Retrotransposon-derived protein PEG10 (Peg10) in Mus musculus

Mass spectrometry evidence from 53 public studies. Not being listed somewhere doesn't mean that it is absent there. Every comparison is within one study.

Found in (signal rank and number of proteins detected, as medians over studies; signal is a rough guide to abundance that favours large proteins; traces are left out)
* neuroblastoma tumor [#710 of 8200 (2 studies, 260 to 1200)]
* spinal cord neural stem cells [#1500 of 5400 (1 study)]
* gastruloids [#1500 of 5000 (1 study)]
* neural stem cells [#1500 of 3400 (1 study)]
* spinal cord stem cell cultures [#2700 of 7700 (1 study)]
* embryo [#2400 of 5700 (1 study)]
* B16-F10 cells [#2800 of 7400 (1 study)]
* embryonic stem cells [#2400 of 5000 (15 studies, middle half 1600 to 2900)]
* CGR8 cells [#2900 of 6000 (1 study)]
* posterior presomitic mesoderm [#3400 of 7400 (1 study)]
* testis [#3800 of 8400 (3 studies, 2200 to 3800)]
* head [#3200 of 5800 (1 study)]
* somites [#4100 of 7500 (1 study)]
* embryonic fibroblasts [#4000 of 6900 (3 studies, 3200 to 4400)]
* muscle stem cells [#4100 of 6900 (1 study)]
* anterior presomitic mesoderm [#4400 of 7500 (1 study)]
* cortical astrocytes [#4400 of 6500 (1 study)]

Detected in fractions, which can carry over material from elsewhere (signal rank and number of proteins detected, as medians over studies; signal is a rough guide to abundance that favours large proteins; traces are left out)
* embryonic stem cells, cytosol [#620 of 3300 (1 study)]
* embryonic stem cells, nucleus [#1000 of 4200 (1 study)]

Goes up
* C2C12 mouse myoblast cell lysates | Igf2 GGCT motif deletion vs wild type | 2.7x
* mouse embryonic fibroblasts and early iPSC colonies during reprogramming with Yamanaka factors | CYLD-deficient vs wild-type, day 4 of reprogramming | 2.3x (n=3)
* mouse embryonic fibroblasts and early iPSC colonies during reprogramming with Yamanaka factors | day 3 vs day 0 of reprogramming, CYLD-deficient | quantified only in KO day 3 (n=3)
* immortalized mouse embryonic fibroblasts | Clpp knockout vs control, both with non-targeting siRNA | quantified only in CLPP KO (n=3)
* mouse embryonic stem cells (E14TG2a) differentiated towards epiblast-like cells | 24 h of epiblast-like cell induction vs untreated | quantified only in 24 h (n=4)
* mouse embryonic stem cells (E14TG2a) differentiated towards epiblast-like cells | 48 h of epiblast-like cell induction vs untreated | quantified only in 48 h (n=4)
* mouse E14Tg2a embryonic stem cells | serum/LIF steady state vs 2iL ground state | 29x (n=3)
* mouse E14Tg2a embryonic stem cells | epiblast-like stem cells (72 h) vs 2iL ground state | 28x (n=3)
* mouse E14Tg2a embryonic stem cells | 2iL to serum/LIF for 1 day vs 2iL | 32x (n=3)
* mouse E14Tg2a embryonic stem cells | 2iL to serum/LIF for 3 days vs 2iL | 38x (n=3); this study has 4 more such comparisons
* female 1.8 XX mouse embryonic stem cells | Klhl13 and Dusp9 heterozygous deletion vs XX wild type | 1.6x (n=6)
* mouse EPP2 pancreatic cancer cells with doxycycline-induced Cas9 | Elp3 knockout vs control, both DMSO | 3.7x (n=5)
* mouse EPP2 pancreatic cancer cells with doxycycline-induced Cas9 | 50 nM rapamycin (40 h) vs DMSO in control cells | 1.7x (n=5)
* mouse EPP2 pancreatic cancer cells with doxycycline-induced Cas9 | Elp3 knockout vs control, both with 50 nM rapamycin | 2x (n=5)
* mouse prostate cancer MPC3 cells | RNF185 shRNA knockdown vs empty pLKO vector control | 2.2x (n=3)
* neural stem cells differentiated in culture from mouse E14 embryonic stem cells | Mettl9 knockout vs wild type | 3x (n=3)
* testis of six-week-old male C57 mice | NHWD870 (4 mg/kg, 3 weeks) vs untreated | 1.4x (n=3)

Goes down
* immortalized mouse embryonic fibroblasts | Lonp1 siRNA knockdown vs non-targeting siRNA, both in Clpp knockout cells | quantified only in CLPP KO (n=3)
* mouse CCE embryonic stem cells | wild-type LSD1 rescue vs Lsd1 knockout | 1.3x (n=4)
* mouse CCE embryonic stem cells | catalytic-mutant LSD1 (A540E/K662A) rescue vs Lsd1 knockout | 1.3x (n=4)
* mouse embryonic stem cell-derived gastruloids | 48 h vs 0 h | 2.8x (n=3)
* mouse embryonic stem cell-derived gastruloids | 72 h vs 0 h | 1.6x (n=3)
* mouse embryonic stem cell-derived gastruloids | 96 h vs 0 h | 4.6x (n=3)
* mouse embryonic stem cell-derived gastruloids | 120 h vs 0 h | 6.6x (n=3)
* sorted male germ cells from mouse testis | early diplotene vs late pachytene spermatocytes | quantified only in Late pachytene (n=3)

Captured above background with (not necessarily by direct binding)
* anti-GFP pull-downs from mouse CAD cells | IRSp53-GFP pull-down vs GFP alone, both untreated | quantified only in IRSp53 untreated (n=5)
* anti-FLAG pull-downs from Eif4a2-knockout mouse embryonic stem cells | FLAG-Eif4a2 isoform 1 pull-down vs empty FLAG vector | quantified only in Eif4a2 iso1 (n=3)
* anti-FLAG pull-downs from Eif4a2-knockout mouse embryonic stem cells | FLAG-Eif4a2 PTC pull-down vs empty FLAG vector | quantified only in Eif4a2 PTC (n=3)
* anti-FLAG pull-downs from nuclear extracts of mouse P19 cells expressing Trnp1 | FLAG-Trnp1 pull-down vs untagged Trnp1 control | quantified only in FLAG-Trnp1 (n=3)

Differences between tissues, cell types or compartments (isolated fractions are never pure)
* fractions of E14 mouse embryonic stem cells | nuclear extract vs cytosolic fraction | 4.7x lower (n=2)
* FACS-sorted cells from mouse embryonic stem cell-derived gastruloids | BFP-positive vs reporter-negative cells | 3.4x higher (n=3)
* FACS-sorted cells from mouse embryonic stem cell-derived gastruloids | GFP-positive vs reporter-negative cells | 1.5x higher (n=3)
* FACS-sorted cells from mouse embryonic stem cell-derived gastruloids | RFP-positive vs reporter-negative cells | 2.7x higher (n=3)

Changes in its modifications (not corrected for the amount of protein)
* K303 ubiquitination (K-GG remnant) (Q7TN75): epididymal white adipose tissue of male C57BL/6J mice | high-fat diet-induced obesity vs lean chow diet | 3.5x higher (n=3)
* S30 phosphorylation (Q7TN75): 3T3-L1 adipocytes differentiated in culture from fibroblasts | insulin stimulation vs no insulin, both untreated | 2x higher (n=4)
* S30 phosphorylation (Q7TN75): mouse 3T3-L1 adipocytes differentiated in culture | insulin (100 nM, 10 min) vs no insulin, in control cells | 1.7x higher (n=6)
* S30 phosphorylation (Q7TN75): mouse 3T3-L1 adipocytes differentiated in culture | insulin (100 nM, 10 min) vs no insulin, in MPQ-treated cells | 1.5x higher (n=4)
* S30 phosphorylation (Q7TN75): mouse 3T3-L1 adipocytes differentiated in culture | chronic insulin vs untreated, both insulin-stimulated | 2.4x higher (n=4)
* S30 phosphorylation (Q7TN75): mouse 3T3-L1 adipocytes differentiated in culture | chronic insulin vs untreated, both unstimulated | 3.4x higher (n=4)
* S30 phosphorylation (Q7TN75): mouse embryonic stem cells (E14TG2a) differentiated towards epiblast-like cells | 6 h of epiblast-like cell induction vs untreated | 7.7x higher (n=4)
* S30 phosphorylation (Q7TN75): mouse embryonic stem cells (E14TG2a) differentiated towards epiblast-like cells | 24 h of epiblast-like cell induction vs untreated | 17x higher (n=4)
* S30 phosphorylation (Q7TN75): mouse embryonic stem cells (E14TG2a) differentiated towards epiblast-like cells | 72 h of epiblast-like cell induction vs untreated | 7.8x higher (n=4)
* S30 phosphorylation (E9Q3F7): hippocampus of adult male C57BL/6N mice | pilocarpine-induced status epilepticus vs mock treatment, both 24 h after, diazepam given to both | 1.5x higher (n=4)
* S30 phosphorylation (Q7TN75): quiescent primary lung fibroblasts from mice, grown to confluence in culture | 32 °C vs 37 °C, both in 350 mOsm/l medium | 2.1x lower (n=2)
* S307 phosphorylation (Q7TN75): mouse 3T3-L1 adipocytes differentiated in culture | insulin (100 nM, 10 min) vs no insulin, in control cells | 1.8x higher (n=6)
* S307 phosphorylation (Q7TN75): mouse 3T3-L1 adipocytes differentiated in culture | insulin (100 nM, 10 min) vs no insulin, in MPQ-treated cells | 1.5x higher (n=4)
* S307 phosphorylation (Q7TN75): mouse 3T3-L1 adipocytes differentiated in culture | chronic insulin vs untreated, both insulin-stimulated | 2.8x higher (n=4)
* S307 phosphorylation (Q7TN75): mouse 3T3-L1 adipocytes differentiated in culture | chronic insulin vs untreated, both unstimulated | 4.1x higher (n=4)
* S307 phosphorylation (Q7TN75): Erk1-knockout, Erk2-null mouse embryonic stem cells expressing analogue-sensitive Erk2 Q103A and inducible cRAF-ErT2 | 4OHT induction of cRAF-ErT2 (2 h) vs non-induced, both with DMSO | 4.1x higher (n=3)
* S307 phosphorylation (Q7TN75): Erk1-knockout, Erk2-null mouse embryonic stem cells expressing analogue-sensitive Erk2 Q103A and inducible cRAF-ErT2 | 1-NM-PP1 vs DMSO pretreatment, both with 4OHT induction | 3.6x lower (n=3)
* S307 phosphorylation (UID24687): mouse IB10 embryonic stem cells | 1 Gy X-rays vs unirradiated, 5 min after irradiation | 3.1x lower (n=6)
* S390 phosphorylation (Q7TN75): mouse 3T3-L1 adipocytes differentiated in culture | chronic insulin vs untreated, both insulin-stimulated | 2.7x higher (n=4)
* S390 phosphorylation (Q7TN75): mouse 3T3-L1 adipocytes differentiated in culture | chronic insulin vs untreated, both unstimulated | 2.9x higher (n=4)
* S7 phosphorylation (Q7TN75): mouse 3T3-L1 adipocytes differentiated in culture | insulin (100 nM, 10 min) vs no insulin, in antimycin A-treated cells | 15x lower (n=4)
* S7 phosphorylation (Q7TN75): mouse 3T3-L1 adipocytes differentiated in culture | antimycin A vs untreated, both insulin-stimulated | 10x lower (n=4)
* S8 phosphorylation (Q7TN75): mouse 3T3-L1 adipocytes differentiated in culture | chronic insulin vs untreated, both insulin-stimulated | 4.9x higher (n=4)